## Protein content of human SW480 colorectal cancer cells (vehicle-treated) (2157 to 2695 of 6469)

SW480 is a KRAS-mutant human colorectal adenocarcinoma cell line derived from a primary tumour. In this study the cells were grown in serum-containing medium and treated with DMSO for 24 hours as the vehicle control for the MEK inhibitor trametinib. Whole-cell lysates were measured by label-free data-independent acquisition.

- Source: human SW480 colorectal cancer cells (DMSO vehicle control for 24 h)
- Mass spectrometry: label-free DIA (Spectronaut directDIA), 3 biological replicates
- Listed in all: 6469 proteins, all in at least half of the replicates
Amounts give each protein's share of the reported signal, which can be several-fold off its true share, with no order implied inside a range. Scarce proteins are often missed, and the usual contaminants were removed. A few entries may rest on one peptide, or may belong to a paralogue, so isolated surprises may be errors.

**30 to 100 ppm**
Symbol,Name
A0A096LPI6,Utp12 domain-containing protein
AASS,"Alpha-aminoadipic semialdehyde synthase, mitochondrial"
ABCF3,ATP-binding cassette sub-family F member 3
ABR,Active breakpoint cluster region-related protein
ABT1,Activator of basal transcription 1
ACAP2,"Arf-GAP with coiled-coil, ANK repeat and PH domain-containing protein 2"
ACOT8,Acyl-coenzyme A thioesterase 8
ACSS1,"Acetyl-coenzyme A synthetase 2-like, mitochondrial"
ACSS2,"Acetyl-coenzyme A synthetase, cytoplasmic"
ACTN4,Alpha-actinin-4
ACTR10,Actin-related protein 10
ACY1,Aminoacylase-1
ADGRE5,Adhesion G protein-coupled receptor E5
AGAP3,"Arf-GAP with GTPase, ANK repeat and PH domain-containing protein 3"
AGPAT3,1-acyl-sn-glycerol-3-phosphate acyltransferase gamma
AGPS,"Alkyldihydroxyacetonephosphate synthase, peroxisomal"
AKAP12,A-kinase anchor protein 12
AKAP8,A-kinase anchor protein 8
AKAP9,A-kinase anchor protein 9
ALDH5A1,"Succinate-semialdehyde dehydrogenase, mitochondrial"
ALPL,"Alkaline phosphatase, tissue-nonspecific isozyme"
ANAPC1,Anaphase-promoting complex subunit 1
ANK2,Ankyrin-2
ANLN,Anillin
AP1M1,AP-1 complex subunit mu-1
APOBEC3C,DNA dC->dU-editing enzyme APOBEC-3C
APOO,MICOS complex subunit MIC26
ARFGAP1,ADP-ribosylation factor GTPase-activating protein 1
ARFIP2,Arfaptin-2
ARHGEF7,Rho guanine nucleotide exchange factor 7
ARID3A,AT-rich interactive domain-containing protein 3A
ARL3,ADP-ribosylation factor-like protein 3
ARMC1,Armadillo repeat-containing protein 1
ARMC6,Armadillo repeat-containing protein 6
ASB6,Ankyrin repeat and SOCS box protein 6
ASPH,Aspartyl/asparaginyl beta-hydroxylase
ATAD2,ATPase family AAA domain-containing protein 2
ATP13A1,Endoplasmic reticulum transmembrane helix translocase
ATP1B1,Sodium/potassium-transporting ATPase subunit beta-1
ATP5MF-PTCD1,ATP5MF-PTCD1 readthrough
ATP5MJ,"ATP synthase F(0) complex subunit j, mitochondrial"
ATP6AP1,V-type proton ATPase subunit S1
ATPAF2,ATP synthase mitochondrial F1 complex assembly factor 2
ATXN10,Ataxin-10
ATXN3,Ataxin-3
AUH,"Methylglutaconyl-CoA hydratase, mitochondrial"
BABAM2,BRISC and BRCA1-A complex member 2
BCL7B,B-cell CLL/lymphoma 7 protein family member B
BMS1,Ribosome biogenesis protein BMS1 homolog
BRD4,Bromodomain-containing protein 4
BRI3BP,BRI3-binding protein
BRIX1,Ribosome biogenesis protein BRX1 homolog
BUD13,BUD13 homolog
C11orf68,UPF0696 protein C11orf68
C1D,Nuclear nucleic acid-binding protein C1D
C2orf49,Ashwin
C8orf33,UPF0488 protein C8orf33
CARS2,"Probable cysteine--tRNA ligase, mitochondrial"
CAVIN1,Caveolae-associated protein 1
CBL,E3 ubiquitin-protein ligase CBL
CCAR1,Cell division cycle and apoptosis regulator protein 1
CCDC12,Coiled-coil domain-containing protein 12
CCDC124,Coiled-coil domain-containing protein 124
CCDC134,Coiled-coil domain-containing protein 134
CCDC137,Coiled-coil domain-containing protein 137
CCDC6,Coiled-coil domain-containing protein 6
CCN1,CCN family member 1
CD276,CD276 antigen
CD2AP,CD2-associated protein
CD46,Membrane cofactor protein
CDC123,Translation initiation factor eIF2 assembly protein
CDC16,Cell division cycle protein 16 homolog
CDC27,Cell division cycle protein 27 homolog
CDC34,Ubiquitin-conjugating enzyme E2 R1
CDC42BPB,Serine/threonine-protein kinase MRCK beta
CDK11B,Cyclin-dependent kinase 11B
CDK5,Cyclin-dependent kinase 5
CDK5RAP3,CDK5 regulatory subunit-associated protein 3
CERS6,Ceramide synthase 6
CFAP36,Cilia- and flagella-associated protein 36
CFDP1,Craniofacial development protein 1
CGGBP1,CGG triplet repeat-binding protein 1
CHAF1B,Chromatin assembly factor 1 subunit B
CHCHD2,Coiled-coil-helix-coiled-coil-helix domain-containing protein 2
CHMP2B,Charged multivesicular body protein 2b
CHMP3,Charged multivesicular body protein 3
CHST14,Carbohydrate sulfotransferase 14
CHTOP,Chromatin target of PRMT1 protein
CKS2,Cyclin-dependent kinases regulatory subunit 2
CLASP1,CLIP-associating protein 1
CLEC3B,Tetranectin
CLTB,Clathrin light chain B
CMTR1,Cap-specific mRNA (nucleoside-2'-O-)-methyltransferase 1
CNIH4,Protein cornichon homolog 4
COG4,Conserved oligomeric Golgi complex subunit 4
COPS5,COP9 signalosome complex subunit 5
COPS6,COP9 signalosome complex subunit 6
COPS7A,COP9 signalosome complex subunit 7a
CPOX,"Oxygen-dependent coproporphyrinogen-III oxidase, mitochondrial"
CPPED1,Serine/threonine-protein phosphatase CPPED1
CPSF4,Cleavage and polyadenylation specificity factor subunit 4
CPT2,"Carnitine O-palmitoyltransferase 2, mitochondrial"
CRAT,Carnitine O-acetyltransferase
CRKL,Crk-like protein
CRNKL1,Crooked neck-like protein 1
CRYBG3,Very large A-kinase anchor protein
CSNK1D,Casein kinase I isoform delta
CST3,Cystatin-C
CTBP2,C-terminal-binding protein 2
CTR9,RNA polymerase-associated protein CTR9 homolog
CTSA,Lysosomal protective protein
CWC22,Pre-mRNA-splicing factor CWC22 homolog
CXADR,Coxsackievirus and adenovirus receptor
CXorf38,Uncharacterized protein CXorf38
DBR1,Lariat debranching enzyme
DCAKD,Dephospho-CoA kinase domain-containing protein
DCDC2,Doublecortin domain-containing protein 2
DCTN4,Dynactin subunit 4
DCUN1D1,DCN1-like protein 1
DDI2,Protein DDI1 homolog 2
DDX59,Probable ATP-dependent RNA helicase DDX59
DECR1,"2,4-dienoyl-CoA reductase [(3E)-enoyl-CoA-producing], mitochondrial"
DENR,Density-regulated protein
DFFA,DNA fragmentation factor subunit alpha
DHCR24,Delta(24)-sterol reductase
DHFR,Dihydrofolate reductase
DHRS11,Dehydrogenase/reductase SDR family member 11
DHX36,ATP-dependent DNA/RNA helicase DHX36
DIDO1,Death-inducer obliterator 1
DLG5,Disks large homolog 5
DNAAF5,Dynein axonemal assembly factor 5
DNAJA4,DnaJ homolog subfamily A member 4
DNAJC11,DnaJ homolog subfamily C member 11
DPF2,Zinc finger protein ubi-d4
DPY19L1,Probable C-mannosyltransferase DPY19L1
ECHS1,"Enoyl-CoA hydratase, mitochondrial"
ECI1,"Enoyl-CoA delta isomerase 1, mitochondrial"
ECI2,Enoyl-CoA delta isomerase 2
EDC3,Enhancer of mRNA-decapping protein 3
EHHADH,Peroxisomal bifunctional enzyme
EIF1B,Eukaryotic translation initiation factor 1b
EIF4ENIF1,Eukaryotic translation initiation factor 4E transporter
EIPR1,EARP and GARP complex-interacting protein 1
ELMO2,Engulfment and cell motility protein 2
ELP2,Elongator complex protein 2
EMC4,ER membrane protein complex subunit 4
EML2,Echinoderm microtubule-associated protein-like 2
EPHB4,Ephrin type-B receptor 4
EPS8L2,Epidermal growth factor receptor kinase substrate 8-like protein 2
ERAP1,Endoplasmic reticulum aminopeptidase 1
ERLEC1,Endoplasmic reticulum lectin 1
ERLIN1,Erlin-1
ERVH48-1,Suppressyn
ETHE1,"Persulfide dioxygenase ETHE1, mitochondrial"
EXOC1,Exocyst complex component 1
EXOC2,Exocyst complex component 2
EXOC4,Exocyst complex component 4
EXOC7,Exocyst complex component 7
FAF1,FAS-associated factor 1
FAHD2A,"Oxaloacetate tautomerase FAHD2A, mitochondrial"
FAM162A,Protein FAM162A
FAM169A,Soluble lamin-associated protein of 75 kDa
FAM200C,Protein FAM200C
FAM32A,Protein FAM32A
FAM83D,Protein FAM83D
FAM98A,Protein FAM98A
FAT1,Protocadherin Fat 1
FBXO22,F-box only protein 22
FKBP5,Peptidyl-prolyl cis-trans isomerase FKBP5
FKBP8,Peptidyl-prolyl cis-trans isomerase FKBP8
FMC1,Protein FMC1 homolog
FTL,Ferritin light chain
FUCA1,Tissue alpha-L-fucosidase
FUNDC2,FUN14 domain-containing protein 2
FYCO1,FYVE and coiled-coil domain-containing protein 1
GABPA,GA-binding protein alpha chain
GATAD2A,Transcriptional repressor p66-alpha
GCLM,Glutamate--cysteine ligase regulatory subunit
GEMIN4,Gem-associated protein 4
GET4,Golgi to ER traffic protein 4 homolog
GFUS,GDP-L-fucose synthase
GGPS1,Geranylgeranyl pyrophosphate synthase
GHITM,Growth hormone-inducible transmembrane protein
GIGYF1,GRB10-interacting GYF protein 1
GIT1,ARF GTPase-activating protein GIT1
GLRX5,"Glutaredoxin-related protein 5, mitochondrial"
GMPR2,GMP reductase 2
GNL1,Guanine nucleotide-binding protein-like 1
GNL2,Nucleolar GTP-binding protein 2
GOLGA2,Golgin subfamily A member 2
GOLGB1,Golgin subfamily B member 1
GOLM1,Golgi membrane protein 1
GOLPH3,Golgi phosphoprotein 3
GORASP2,Golgi reassembly-stacking protein 2
GPHN,Gephyrin
GPR89A/GPR89B,Golgi pH regulator A
GSK3A,Glycogen synthase kinase-3 alpha
GTF3C4,General transcription factor 3C polypeptide 4
H2AX,Histone H2AX
HAT1,Histone acetyltransferase type B catalytic subunit
HAX1,HCLS1-associated protein X-1
HBS1L,HBS1-like protein
hCG_1984214,"HCG1984214, isoform CRA_a"
HEBP2,Heme-binding protein 2
HELLS,Lymphoid-specific helicase
HGS,Hepatocyte growth factor-regulated tyrosine kinase substrate
HIBCH,"3-hydroxyisobutyryl-CoA hydrolase, mitochondrial"
HIF1AN,Hypoxia-inducible factor 1-alpha inhibitor
HIRIP3,HIRA-interacting protein 3
HMGN1,Non-histone chromosomal protein HMG-14
HMMR,Hyaluronan mediated motility receptor
HNRNPH2,Heterogeneous nuclear ribonucleoprotein H2
HNRNPUL1,Heterogeneous nuclear ribonucleoprotein U-like protein 1
HSD17B11,Estradiol 17-beta-dehydrogenase 11
HSD17B12,Very-long-chain 3-oxoacyl-CoA reductase
HSPA13,Heat shock 70 kDa protein 13
IK,Protein Red
ILKAP,Integrin-linked kinase-associated serine/threonine phosphatase 2C
IMP4,U3 small nucleolar ribonucleoprotein protein IMP4
INTS10,Integrator complex subunit 10
ISYNA1,Inositol-3-phosphate synthase 1
ITGA3,Integrin alpha-3
ITGA5,Integrin alpha-5
ITPK1,Inositol-tetrakisphosphate 1-kinase
IWS1,Protein IWS1 homolog
JUP,Junction plakoglobin
KDM1A,Lysine-specific histone demethylase 1A
KGD4,Alpha-ketoglutarate dehydrogenase component 4
KIAA1217,Sickle tail protein homolog
KIF15,Kinesin-like protein KIF15
KLC2,Kinesin light chain 2
L1CAM,Neural cell adhesion molecule L1
L2HGDH,"L-2-hydroxyglutarate dehydrogenase, mitochondrial"
LANCL2,LanC-like protein 2
LARS2,"Leucine--tRNA ligase, mitochondrial"
LEMD2,LEM domain-containing protein 2
LMOD2,Leiomodin-2
LPCAT1,Lysophosphatidylcholine acyltransferase 1
LRBA,Lipopolysaccharide-responsive and beige-like anchor protein
LRCH1,Leucine-rich repeat and calponin homology domain-containing protein 1
LRRFIP1,Leucine-rich repeat flightless-interacting protein 1
LRWD1,Leucine-rich repeat and WD repeat-containing protein 1
LYRM7,Complex III assembly factor LYRM7
MAK16,Protein MAK16 homolog
MAPK13,Mitogen-activated protein kinase 13
MAPK9,Mitogen-activated protein kinase 9
MARCKSL1,MARCKS-related protein
MARK3,MAP/microtubule affinity-regulating kinase 3
MBNL1,Muscleblind-like protein 1
MCAM,Cell surface glycoprotein MUC18
MDC1,Mediator of DNA damage checkpoint protein 1
MEAF6,Chromatin modification-related protein MEAF6
MEN1,Menin
METAP1,Methionine aminopeptidase 1
METTL2A,tRNA N(3)-cytidine methyltransferase METTL2A
MGAT1,"Alpha-1,3-mannosyl-glycoprotein 2-beta-N-acetylglucosaminyltransferase"
MGST3,"Glutathione S-transferase 3, mitochondrial"
MISP,Mitotic interactor and substrate of PLK1
MMUT,"Methylmalonyl-CoA mutase, mitochondrial"
MORF4L1,Mortality factor 4-like protein 1
MOV10,Helicase MOV-10
MPG,DNA-3-methyladenine glycosylase
MPST,3-mercaptopyruvate sulfurtransferase
MRI1,Methylthioribose-1-phosphate isomerase
MRPL1,Large ribosomal subunit protein uL1m
MRPL11,Large ribosomal subunit protein uL11m
MRPL13,Large ribosomal subunit protein uL13m
MRPL14,Large ribosomal subunit protein uL14m
MRPL18,Large ribosomal subunit protein uL18m
MRPL19,Large ribosomal subunit protein bL19m
MRPL24,Large ribosomal subunit protein uL24m
MRPL41,Large ribosomal subunit protein mL41
MRPL44,Large ribosomal subunit protein mL44
MRPL49,Large ribosomal subunit protein mL49
MRPL50,Large ribosomal subunit protein mL50
MRPS16,Small ribosomal subunit protein bS16m
MRPS18B,Small ribosomal subunit protein mS40
MRPS2,Small ribosomal subunit protein uS2m
MRPS24,Small ribosomal subunit protein uS3m
MRPS9,Small ribosomal subunit protein uS9m
MSLN,Mesothelin
MTA2,Metastasis-associated protein MTA2
MTCH1,Mitochondrial carrier homolog 1
MTHFS,5-formyltetrahydrofolate cyclo-ligase
MYO18A,Unconventional myosin-XVIIIa
NAA30,N-alpha-acetyltransferase 30
NAB1,NGFI-A-binding protein 1
NACC1,Nucleus accumbens-associated protein 1
NARS2,Asparaginyl-tRNA synthetase
NCKAP1L,Nck-associated protein 1-like
NDUFA10,"NADH dehydrogenase [ubiquinone] 1 alpha subcomplex subunit 10, mitochondrial"
NDUFA3,NADH dehydrogenase [ubiquinone] 1 alpha subcomplex subunit 3
NDUFAF3,NADH dehydrogenase [ubiquinone] 1 alpha subcomplex assembly factor 3
NDUFAF7,"Protein arginine methyltransferase NDUFAF7, mitochondrial"
NDUFB5,"NADH dehydrogenase [ubiquinone] 1 beta subcomplex subunit 5, mitochondrial"
NDUFS2,"NADH dehydrogenase [ubiquinone] iron-sulfur protein 2, mitochondrial"
NECTIN2,Nectin-2
NEK9,Serine/threonine-protein kinase Nek9
NELFE,Negative elongation factor E
NEMF,Ribosome quality control complex subunit NEMF
NFU1,"NFU1 iron-sulfur cluster scaffold homolog, mitochondrial"
NGDN,Neuroguidin
NHLRC2,NHL repeat-containing protein 2
NIFK,MKI67 FHA domain-interacting nucleolar phosphoprotein
NIP7,60S ribosome subunit biogenesis protein NIP7 homolog
NIPSNAP1,Protein NipSnap homolog 1
NIPSNAP2,Protein NipSnap homolog 2
NIT2,Omega-amidase NIT2
NKAP,NF-kappa-B-activating protein
NME3,Nucleoside diphosphate kinase 3
NOL11,Nucleolar protein 11
NOL6,Nucleolar protein 6
NOL7,U3 small nucleolar RNA-associated protein NOL7
NPC1,NPC intracellular cholesterol transporter 1
NRBP1,Nuclear receptor-binding protein
NSDHL,"Sterol-4-alpha-carboxylate 3-dehydrogenase, decarboxylating"
NTPCR,Cancer-related nucleoside-triphosphatase
NUCKS1,Nuclear ubiquitous casein and cyclin-dependent kinase substrate 1
OCRL,Inositol polyphosphate 5-phosphatase OCRL
ORC4,Origin recognition complex subunit 4
ORMDL2/ORMDL1,ORM1-like protein 2
OTULIN,Ubiquitin thioesterase otulin
PACSIN3,Protein kinase C and casein kinase substrate in neurons protein 3
PAF1,RNA polymerase II-associated factor 1 homolog
PALS1,Protein PALS1
PAPOLA,Poly(A) polymerase alpha
PBRM1,Protein polybromo-1
PBXIP1,Pre-B-cell leukemia transcription factor-interacting protein 1
PCCB,"Propionyl-CoA carboxylase beta chain, mitochondrial"
PDLIM5,PDZ and LIM domain protein 5
PDS5A,Sister chromatid cohesion protein PDS5 homolog A
PDS5B,Sister chromatid cohesion protein PDS5 homolog B
PDXK,Pyridoxal kinase
PDXP,Chronophin
PFKFB2,"6-phosphofructo-2-kinase/fructose-2,6-bisphosphatase 2"
PHF8,Histone lysine demethylase PHF8
PI4KA,Phosphatidylinositol 4-kinase alpha
PICALM,Phosphatidylinositol-binding clathrin assembly protein
PIH1D1,PIH1 domain-containing protein 1
PIK3C2A,Phosphatidylinositol 4-phosphate 3-kinase C2 domain-containing subunit alpha
PIR,Pirin
PKN1,Serine/threonine-protein kinase N1
PLS1,Plastin-1
PLS3,Plastin-3
PNKP,Bifunctional polynucleotide phosphatase/kinase
POLD2,DNA polymerase delta subunit 2
POLR1A,DNA-directed RNA polymerase I subunit RPA1
POLR2C,DNA-directed RNA polymerase II subunit RPB3
PPIC,Peptidyl-prolyl cis-trans isomerase C
PPIG,Peptidyl-prolyl cis-trans isomerase G
PPIL4,Peptidyl-prolyl cis-trans isomerase-like 4
PPM1A,Protein phosphatase 1A
PPP1R18,Phostensin
PPP1R21,Protein phosphatase 1 regulatory subunit 21
PPP2R5D,Serine/threonine-protein phosphatase 2A 56 kDa regulatory subunit delta isoform
PPP4R2,Serine/threonine-protein phosphatase 4 regulatory subunit 2
PPP4R3A,Serine/threonine-protein phosphatase 4 regulatory subunit 3A
PPP6C,Serine/threonine-protein phosphatase 6 catalytic subunit
PPWD1,Peptidylprolyl isomerase domain and WD repeat-containing protein 1
PRCP,Lysosomal Pro-X carboxypeptidase
PRIM1,DNA primase small subunit
PRIM2,DNA primase large subunit
PRKAR1A,cAMP-dependent protein kinase type I-alpha regulatory subunit
PRKAR2B,cAMP-dependent protein kinase type II-beta regulatory subunit
PRKCI,Protein kinase C iota type
PRKCZ,Protein kinase C zeta type
PRPSAP2,Phosphoribosyl pyrophosphate synthase-associated protein 2
PSAP,Prosaposin
PSME3IP1,PSME3-interacting protein
PSMF1,Proteasome inhibitor PI31 subunit
PTBP3,Polypyrimidine tract-binding protein 3
PTCD3,Small ribosomal subunit protein mS39
PTPN23,Tyrosine-protein phosphatase non-receptor type 23
PUM3,Pumilio homolog 3
PURB,Transcriptional regulator protein Pur-beta
PWP1,Periodic tryptophan protein 1 homolog
PWP2,Periodic tryptophan protein 2 homolog
PYCARD,Apoptosis-associated speck-like protein containing a CARD
PYCR2,Pyrroline-5-carboxylate reductase 2
QPCTL,Glutaminyl-peptide cyclotransferase-like protein
RAB23,Ras-related protein Rab-23
RABGEF1,Rab5 GDP/GTP exchange factor
RABGGTB,Geranylgeranyl transferase type-2 subunit beta
RABL3,Rab-like protein 3
RALA,Ras-related protein Ral-A
RANBP10,Ran-binding protein 10
RAPH1,Ras-associated and pleckstrin homology domains-containing protein 1
RARS2,"Probable arginine--tRNA ligase, mitochondrial"
RB1,Retinoblastoma-associated protein
RBBP5,Retinoblastoma-binding protein 5
RBM12B,RNA-binding protein 12B
RBM26,RNA-binding protein 26
RBM28,RNA-binding protein 28
RBM3,RNA-binding protein 3
RBM7,RNA-binding protein 7
RBMX2,"RNA-binding motif protein, X-linked 2"
RCC1L,RCC1-like G exchanging factor-like protein
RCL1,RNA 3'-terminal phosphate cyclase-like protein
RER1,Protein RER1
RHOB,Rho-related GTP-binding protein RhoB
RIDA,2-iminobutanoate/2-iminopropanoate deaminase
RIT1,GTP-binding protein Rit1
RNASEH2A,Ribonuclease H2 subunit A
RNASEH2B,Ribonuclease H2 subunit B
RNASEH2C,Ribonuclease H2 subunit C
ROMO1,Reactive oxygen species modulator 1
RPP30,Ribonuclease P protein subunit p30
RRAGA,Ras-related GTP-binding protein A
RRP15,RRP15-like protein
RRS1,Ribosome biogenesis regulatory protein homolog
RTF2,Replication termination factor 2
SAP18,Histone deacetylase complex subunit SAP18
SCO1,"Protein SCO1 homolog, mitochondrial"
SCYL2,SCY1-like protein 2
SDC1,Syndecan-1
SDF2,Stromal cell-derived factor 2
SEC13,Protein SEC13 homolog
SEC16A,Protein transport protein Sec16A
SEC24A,Protein transport protein Sec24A
SEPTIN6,Septin-6
SEPTIN8,Septin-8
SERPINB8,Serpin B8
SF1,Splicing factor 1
SH2D4A,SH2 domain-containing protein 4A
SIL1,Nucleotide exchange factor SIL1
SKIC3,Superkiller complex protein 3
SLC16A2,Monocarboxylate transporter 8
SLC25A10,Mitochondrial dicarboxylate carrier
SLC35A4,SLC35A4 upstream open reading frame protein
SLC38A2,Sodium-coupled neutral amino acid symporter 2
SLC44A1,Choline transporter-like protein 1
SLC5A6,Sodium-dependent multivitamin transporter
SMAP,Small acidic protein
SMARCC1,SWI/SNF complex subunit SMARCC1
SMARCC2,SWI/SNF complex subunit SMARCC2
SMARCE1,SWI/SNF-related matrix-associated actin-dependent regulator of chromatin subfamily E member 1
SMCHD1,Structural maintenance of chromosomes flexible hinge domain-containing protein 1
SNAP23,Synaptosomal-associated protein 23
SNAP29,Synaptosomal-associated protein 29
SNRPB/SNRPN,Small nuclear ribonucleoprotein-associated proteins B and B'
SNX15,Sorting nexin-15
SNX17,Sorting nexin-17
SNX27,Sorting nexin-27
SORT1,Sortilin
SPAST,Spastin
SPECC1L,Cytospin-A
SPIN1,Spindlin-1
SPTLC2,Serine palmitoyltransferase 2
SRP19,Signal recognition particle 19 kDa protein
SRRM1,Serine/arginine repetitive matrix protein 1
SSU72,RNA polymerase II subunit A C-terminal domain phosphatase SSU72
STAG2,Cohesin subunit SA-2
STAM,Signal transducing adapter molecule 1
STAMBP,STAM-binding protein
STARD3NL,STARD3 N-terminal-like protein
STAU2,Double-stranded RNA-binding protein Staufen homolog 2
STK10,Serine/threonine-protein kinase 10
STK38L,Serine/threonine-protein kinase 38-like
STK4,Serine/threonine-protein kinase 4
STRA6,Receptor for retinol uptake STRA6
STX3,Syntaxin-3
STX4,Syntaxin-4
STX8,Syntaxin-8
STXBP5,Syntaxin-binding protein 5
SURF2,Surfeit locus protein 2
SURF4,Surfeit locus protein 4
SYNJ1,Synaptojanin-1
SYNJ2BP-COX16,SYNJ2BP-COX16 readthrough
SZRD1,SUZ RNA-binding domain-containing
TAF7,Transcription initiation factor TFIID subunit 7
TAF9,Transcription initiation factor TFIID subunit 9
TBC1D10B,TBC1 domain family member 10B
TBC1D15,TBC1 domain family member 15
TBC1D9B,TBC1 domain family member 9B
TBCC,Tubulin-specific chaperone C
TECR,Very-long-chain enoyl-CoA reductase
TEX264,Testis-expressed protein 264
TFCP2,Alpha-globin transcription factor CP2
TFG,Protein TFG
TGOLN2,Trans-Golgi network integral membrane protein 2
THEM6,Protein THEM6
THG1L,Probable tRNA(His) guanylyltransferase
THOC5,THO complex subunit 5
THOC7,THO complex subunit 7
TIMM23,Mitochondrial import inner membrane translocase subunit Tim23
TIMM29,Mitochondrial import inner membrane translocase subunit Tim29
TMEM184C,Transmembrane protein 184C
TMEM245,Transmembrane protein 245
TOM1L1,TOM1-like protein 1
TOR1AIP2,Torsin-1A-interacting protein 2
TP53BP2,Apoptosis-stimulating of p53 protein 2
TPMT,Thiopurine S-methyltransferase
TRAPPC3,Trafficking protein particle complex subunit 3
TRIM56,E3 ubiquitin-protein ligase TRIM56
TRIP10,Cdc42-interacting protein 4
TRMT112,Multifunctional methyltransferase subunit TRM112-like protein
TRMT2A,tRNA (uracil-5-)-methyltransferase homolog A
TSC22D1,TSC22 domain family protein 1
TUBA1A,Tubulin alpha-1A chain
TUBB4A,Tubulin beta-4A chain
TUBGCP2,Gamma-tubulin complex component 2
TUBGCP3,Gamma-tubulin complex component 3
TYMS,Thymidylate synthase
UAP1,UDP-N-acetylhexosamine pyrophosphorylase
UBAC2,Ubiquitin-associated domain-containing protein 2
UBE2O,(E3-independent) E2 ubiquitin-conjugating enzyme
UBE2V2,Ubiquitin-conjugating enzyme E2 variant 2
UBFD1,Ubiquitin domain-containing protein UBFD1
UBXN1,UBX domain-containing protein 1
UGT8,2-hydroxyacylsphingosine 1-beta-galactosyltransferase
UHRF1,E3 ubiquitin-protein ligase UHRF1
UPP1,Uridine phosphorylase 1
USP47,Ubiquitin carboxyl-terminal hydrolase 47
UTP18,U3 small nucleolar RNA-associated protein 18 homolog
UTP20,Small subunit processome component 20 homolog
VAMP2,Vesicle-associated membrane protein 2
VPS16,Vacuolar protein sorting-associated protein 16 homolog
VPS18,Vacuolar protein sorting-associated protein 18 homolog
VPS51,Vacuolar protein sorting-associated protein 51 homolog
WASHC5,WASH complex subunit 5
WDR26,WD repeat-containing protein 26
WDR43,WD repeat-containing protein 43
WDR46,WD repeat-containing protein 46
WDR70,WD repeat-containing protein 70
WDR74,WD repeat-containing protein 74
WIPI2,WD repeat domain phosphoinositide-interacting protein 2
WRNIP1,ATPase WRNIP1
XPNPEP1,Xaa-Pro aminopeptidase 1
XPOT,Exportin-T
XRCC4,DNA repair protein XRCC4
YES1,Tyrosine-protein kinase Yes
YLPM1,YLP motif-containing protein 1
YTHDF1,YTH domain-containing family protein 1
ZC3H14,Zinc finger CCCH domain-containing protein 14
ZFPL1,Zinc finger protein-like 1
ZNF185,Zinc finger protein 185
ZNF512,Zinc finger protein 512
ZNF598,E3 ubiquitin-protein ligase ZNF598
ZNRD2,Protein ZNRD2